At2g40800, import inner membrane translocase subunit in Arabidopsis thaliana

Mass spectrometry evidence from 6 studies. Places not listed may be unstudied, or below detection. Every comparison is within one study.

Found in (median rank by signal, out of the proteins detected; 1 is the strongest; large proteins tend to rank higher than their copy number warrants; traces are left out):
• root; no. 2200 of 7600 (3 studies, 1500 to 2800)
• shoot; no. 2000 of 6100 (2 studies, 1600 to 2300)
• seedling; no. 3200 of 5800 (2 studies, 2300 to 4100)

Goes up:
• nitrogen starvation vs control with nitrogen, in atg7 knockout, in Arabidopsis thaliana plants: 2.6× (n=4)
• nitrogen starvation vs control with nitrogen, in atg8 nine-gene mutant, in Arabidopsis thaliana plants: 7.2× (n=4)

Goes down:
• nitrogen starvation vs control with nitrogen, in atg5 knockout, in Arabidopsis thaliana plants: 1.5× (n=4)

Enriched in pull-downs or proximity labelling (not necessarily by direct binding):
• MTF BirA mitochondrial pull-down vs wild-type control pull-down, in streptavidin pull-downs of mitochondria from Arabidopsis thaliana root cell cultures: 2.4× (n=3)
• mRACE pull-down of MTF-labelled mitochondria vs wild-type negative control, root cultures, in mRACE affinity purifications from Arabidopsis thaliana root cultures: 2.5× (n=3)